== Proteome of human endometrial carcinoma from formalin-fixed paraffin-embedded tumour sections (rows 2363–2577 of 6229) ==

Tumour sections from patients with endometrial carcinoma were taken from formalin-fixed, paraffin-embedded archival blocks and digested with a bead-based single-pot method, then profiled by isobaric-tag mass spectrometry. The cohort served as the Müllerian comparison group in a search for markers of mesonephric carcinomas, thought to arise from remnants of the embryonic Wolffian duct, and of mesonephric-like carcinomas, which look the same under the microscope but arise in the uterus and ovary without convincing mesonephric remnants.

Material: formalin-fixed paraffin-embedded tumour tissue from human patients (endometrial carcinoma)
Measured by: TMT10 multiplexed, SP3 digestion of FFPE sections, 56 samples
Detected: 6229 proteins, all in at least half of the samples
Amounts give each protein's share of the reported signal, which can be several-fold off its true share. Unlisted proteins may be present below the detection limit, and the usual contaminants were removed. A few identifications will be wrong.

2363. OPTN [Q96CV9]: 90 ppm
2364. RAC2 [P15153]: 90 ppm
2365. IPO7 [O95373]: 90 ppm
2366. ACAD8 [Q9UKU7]: 90 ppm
2367. YTHDC1 [Q96MU7]: 90 ppm
2368. TMX1 [Q9H3N1]: 90 ppm
2369. HDGFL3 [Q9Y3E1]: 90 ppm
2370. PLA2G4A [P47712]: 90 ppm
2371. MRTFB [Q9ULH7]: 89 ppm
2372. SERPINF2 [P08697]: 89 ppm
2373. PFDN5 [Q99471]: 89 ppm
2374. PIK3C3 [Q8NEB9]: 89 ppm
2375. LSM4 [Q9Y4Z0]: 89 ppm
2376. INPPL1 [O15357]: 89 ppm
2377. CHMP4A [Q9BY43]: 89 ppm
2378. GRSF1 [Q12849]: 89 ppm
2379. DBI [P07108]: 89 ppm
2380. MRPL38 [Q96DV4]: 89 ppm
2381. DPYD [Q12882]: 89 ppm
2382. SEH1L [Q96EE3]: 89 ppm
2383. PRRC1 [Q96M27]: 89 ppm
2384. ZNF609 [O15014]: 89 ppm
2385. MCTS1 [Q9ULC4]: 89 ppm
2386. RABGGTA [Q92696]: 89 ppm
2387. EGFR [P00533]: 89 ppm
2388. EPN1 [Q9Y6I3]: 89 ppm
2389. ACTR10 [Q9NZ32]: 89 ppm
2390. QKI [Q96PU8]: 89 ppm
2391. NUDCD1 [Q96RS6]: 89 ppm
2392. NOP14 [P78316]: 88 ppm
2393. DCHS1 [Q96JQ0]: 88 ppm
2394. ABHD11 [Q8NFV4]: 88 ppm
2395. SRSF5 [Q13243]: 88 ppm
2396. DHCR7 [Q9UBM7]: 88 ppm
2397. MPI [P34949]: 88 ppm
2398. EMILIN2 [Q9BXX0]: 88 ppm
2399. SLC4A2 [P04920]: 88 ppm
2400. OSBPL8 [Q9BZF1]: 88 ppm
2401. PRKACA [P17612]: 88 ppm
2402. SLC12A7 [Q9Y666]: 88 ppm
2403. DGLUCY [Q7Z3D6]: 88 ppm
2404. PLD3 [Q8IV08]: 88 ppm
2405. SMARCE1 [Q969G3]: 88 ppm
2406. SQSTM1 [Q13501]: 88 ppm
2407. SLC27A1 [Q6PCB7]: 88 ppm
2408. DPYSL5 [Q9BPU6]: 88 ppm
2409. PARD3 [Q8TEW0]: 88 ppm
2410. FAM50A [Q14320]: 87 ppm
2411. FAF1 [Q9UNN5]: 87 ppm
2412. TNRC6B [Q9UPQ9]: 87 ppm
2413. MAP2 [P11137]: 87 ppm
2414. AARSD1 [Q9BTE6]: 87 ppm
2415. PHF2 [O75151]: 87 ppm
2416. YBX3 [P16989]: 87 ppm
2417. DDX56 [Q9NY93]: 87 ppm
2418. EHHADH [Q08426]: 87 ppm
2419. IGF2BP2 [Q9Y6M1]: 87 ppm
2420. IKBKG [Q9Y6K9]: 87 ppm
2421. JCAD [Q9P266]: 87 ppm
2422. SPTB [P11277]: 87 ppm
2423. PPAN [Q9NQ55]: 87 ppm
2424. ANKS1A [Q92625]: 87 ppm
2425. AP1M1 [Q9BXS5]: 87 ppm
2426. MOXD1 [Q6UVY6]: 87 ppm
2427. HINT1 [P49773]: 87 ppm
2428. STAT5B [P51692]: 86 ppm
2429. FAM107B [Q9H098]: 86 ppm
2430. PSMD7 [P51665]: 86 ppm
2431. TRPS1 [Q9UHF7]: 86 ppm
2432. EPS8 [Q12929]: 86 ppm
2433. IFT27 [Q9BW83]: 86 ppm
2434. SFXN3 [Q9BWM7]: 86 ppm
2435. MRPL3 [P09001]: 86 ppm
2436. ITGA2 [P17301]: 86 ppm
2437. RBP1 [P09455]: 86 ppm
2438. DAB2 [P98082]: 86 ppm
2439. CTTNBP2NL [Q9P2B4]: 86 ppm
2440. STK26 [Q9P289]: 86 ppm
2441. MDP1 [Q86V88]: 86 ppm
2442. LRG1 [P02750]: 86 ppm
2443. EXOC5 [O00471]: 86 ppm
2444. DSC2 [Q02487]: 86 ppm
2445. PODXL [O00592]: 86 ppm
2446. AGA [P20933]: 86 ppm
2447. CARS2 [Q9HA77]: 86 ppm
2448. FAF2 [Q96CS3]: 86 ppm
2449. OTUB1 [Q96FW1]: 86 ppm
2450. PPP1R2 [P41236]: 86 ppm
2451. SIPA1 [Q96FS4]: 86 ppm
2452. P3H1 [Q32P28]: 85 ppm
2453. NUP155 [O75694]: 85 ppm
2454. IFI35 [P80217]: 85 ppm
2455. PRRC2B [Q5JSZ5]: 85 ppm
2456. DDI2 [Q5TDH0]: 85 ppm
2457. ARFGEF2 [Q9Y6D5]: 85 ppm
2458. WAPL [Q7Z5K2]: 85 ppm
2459. GPD1L [Q8N335]: 85 ppm
2460. TNS2 [Q63HR2]: 85 ppm
2461. NCF2 [P19878]: 85 ppm
2462. GPX4 [P36969]: 85 ppm
2463. THOC3 [Q96J01]: 85 ppm
2464. COPS2 [P61201]: 85 ppm
2465. TTLL12 [Q14166]: 85 ppm
2466. PAFAH1B3 [Q15102]: 85 ppm
2467. DOCK1 [Q14185]: 85 ppm
2468. PRDX4 [Q13162]: 85 ppm
2469. AASS [Q9UDR5]: 85 ppm
2470. PLOD1 [Q02809]: 85 ppm
2471. INTS3 [Q68E01]: 85 ppm
2472. SLC38A10 [Q9HBR0]: 85 ppm
2473. STX12 [Q86Y82]: 85 ppm
2474. LSM12 [Q3MHD2]: 85 ppm
2475. CAMSAP3 [Q9P1Y5]: 85 ppm
2476. WARS2 [Q9UGM6]: 85 ppm
2477. EHMT1 [Q9H9B1]: 85 ppm
2478. AKAP8 [O43823]: 85 ppm
2479. GNS [P15586]: 85 ppm
2480. UBE2L3 [P68036]: 85 ppm
2481. RPS26 [P62854]: 84 ppm
2482. EPCAM [P16422]: 84 ppm
2483. MICALL1 [Q8N3F8]: 84 ppm
2484. DNPEP [Q9ULA0]: 84 ppm
2485. STRN4 [Q9NRL3]: 84 ppm
2486. BLVRB [P30043]: 84 ppm
2487. CDC27 [P30260]: 84 ppm
2488. PAK4 [O96013]: 84 ppm
2489. RBMS3 [Q6XE24]: 84 ppm
2490. BOLA2 [Q9H3K6]: 84 ppm
2491. C2CD5 [Q86YS7]: 84 ppm
2492. SLC25A11 [Q02978]: 84 ppm
2493. ZNF687 [Q8N1G0]: 84 ppm
2494. ELP1 [O95163]: 84 ppm
2495. PTPN1 [P18031]: 84 ppm
2496. MECOM [Q03112]: 84 ppm
2497. CNOT3 [O75175]: 84 ppm
2498. TBK1 [Q9UHD2]: 83 ppm
2499. WDR18 [Q9BV38]: 83 ppm
2500. SEPHS2 [Q99611]: 83 ppm
2501. EPS8L1 [Q8TE68]: 83 ppm
2502. NBAS [A2RRP1]: 83 ppm
2503. MFAP2 [P55001]: 83 ppm
2504. STRBP [Q96SI9]: 83 ppm
2505. ATP6V1C1 [P21283]: 83 ppm
2506. PAM [P19021]: 83 ppm
2507. ABHD14B [Q96IU4]: 83 ppm
2508. DDT [P30046]: 83 ppm
2509. NAE1 [Q13564]: 83 ppm
2510. ECM1 [Q16610]: 83 ppm
2511. OAS3 [Q9Y6K5]: 83 ppm
2512. LPCAT2 [Q7L5N7]: 82 ppm
2513. GTF2E2 [P29084]: 82 ppm
2514. SEC61B [P60468]: 82 ppm
2515. LTBP3 [Q9NS15]: 82 ppm
2516. EML1 [O00423]: 82 ppm
2517. SRSF9 [Q13242]: 82 ppm
2518. VIRMA [Q69YN4]: 82 ppm
2519. SRP19 [P09132]: 82 ppm
2520. TCEAL5 [Q5H9L2]: 82 ppm
2521. FTO [Q9C0B1]: 82 ppm
2522. PI4KA [P42356]: 82 ppm
2523. ACOT13 [Q9NPJ3]: 82 ppm
2524. LRRC40 [Q9H9A6]: 82 ppm
2525. EMC1 [Q8N766]: 82 ppm
2526. DDX41 [Q9UJV9]: 81 ppm
2527. DLGAP4 [Q9Y2H0]: 81 ppm
2528. USP24 [Q9UPU5]: 81 ppm
2529. GMFB [P60983]: 81 ppm
2530. NEDD1 [Q8NHV4]: 81 ppm
2531. PLCG2 [P16885]: 81 ppm
2532. SARG [Q9BW04]: 81 ppm
2533. TIMM50 [Q3ZCQ8]: 81 ppm
2534. CASP1 [P29466]: 81 ppm
2535. METTL3 [Q86U44]: 81 ppm
2536. GTF2B [Q00403]: 81 ppm
2537. MTCH1 [Q9NZJ7]: 81 ppm
2538. TXLNG [Q9NUQ3]: 81 ppm
2539. MYG1 [Q9HB07]: 81 ppm
2540. MISP [Q8IVT2]: 81 ppm
2541. CRYL1 [Q9Y2S2]: 81 ppm
2542. SEC61A1 [P61619]: 81 ppm
2543. LSR [Q86X29]: 81 ppm
2544. PNKP [Q96T60]: 81 ppm
2545. CBR3 [O75828]: 80 ppm
2546. GYG1 [P46976]: 80 ppm
2547. APP [P05067]: 80 ppm
2548. PHF14 [O94880]: 80 ppm
2549. PPHLN1 [Q8NEY8]: 80 ppm
2550. SSH3 [Q8TE77]: 80 ppm
2551. CETN2 [P41208]: 80 ppm
2552. FAHD2A [Q96GK7]: 80 ppm
2553. SAR1A [Q9NR31]: 80 ppm
2554. ARHGAP18 [Q8N392]: 80 ppm
2555. MTIF2 [P46199]: 80 ppm
2556. NCF1B [A6NI72]: 80 ppm
2557. MTHFS [P49914]: 80 ppm
2558. PLEK [P08567]: 80 ppm
2559. LGMN [Q99538]: 80 ppm
2560. ITGA5 [P08648]: 80 ppm
2561. RPS29 [P62273]: 80 ppm
2562. STAU2 [Q9NUL3]: 80 ppm
2563. TRA2B [P62995]: 80 ppm
2564. ATP6V0D1 [P61421]: 80 ppm
2565. RBM3 [P98179]: 80 ppm
2566. SNCA [P37840]: 80 ppm
2567. TOLLIP [Q9H0E2]: 80 ppm
2568. STRN [O43815]: 79 ppm
2569. ZW10 [O43264]: 79 ppm
2570. USP8 [P40818]: 79 ppm
2571. RRP1B [Q14684]: 79 ppm
2572. NDUFS7 [O75251]: 79 ppm
2573. NDUFS4 [O43181]: 79 ppm
2574. PDLIM2 [Q96JY6]: 79 ppm
2575. RBM34 [P42696]: 79 ppm
2576. PMM2 [O15305]: 79 ppm
2577. GNL2 [Q13823]: 79 ppm